## SAUSA300_2418 Carboxymuconolactone decarboxylase-like domain-containing protein in Staphylococcus aureus

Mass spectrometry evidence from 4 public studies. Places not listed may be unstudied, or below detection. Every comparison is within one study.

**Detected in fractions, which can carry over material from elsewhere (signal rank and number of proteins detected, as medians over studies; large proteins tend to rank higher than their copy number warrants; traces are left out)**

cultured cells, culture medium [rank 250 of 1400 (1 study)]

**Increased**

6 h vs 3 h of growth — cells of Staphylococcus aureus USA300 LAC grown in TSB — 1.7x (n=4)
16 h vs 3 h of growth — cells of Staphylococcus aureus USA300 LAC grown in TSB — 8.1x (n=4)
16 h vs 3 h of growth — secreted proteins from Staphylococcus aureus USA300 LAC cultures grown in TSB — 3.7x (n=4)
cefazolin (16 µg/mL) vs untreated — Staphylococcus aureus USA300 JE2 cultures in BHI broth — 2.6x (n=3)

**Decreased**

6 µM L15 (5 h) vs DMSO — Staphylococcus aureus USA300 Lac (JE2) cells — 2.2x (n=4)
growth in milk vs growth on BHI — Staphylococcus aureus JE2 (MRSA) cultures grown on agar — 3.4x (n=5)
growth in milk vs growth on bovine serum — Staphylococcus aureus JE2 (MRSA) cultures grown on agar — 3.2x (n=5)